== Neurospora crassa 1,3-beta-glucanosyltransferase (gel-3) ==

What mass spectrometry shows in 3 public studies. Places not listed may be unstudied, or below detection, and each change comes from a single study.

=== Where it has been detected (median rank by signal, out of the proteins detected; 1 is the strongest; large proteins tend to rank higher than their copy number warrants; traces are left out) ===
  mycelium [#510 of 3600 (1 study)]
  cultured cells [#760 of 3200 (2 studies, 570 to 960)]
  conidia [#900 of 3600 (1 study)]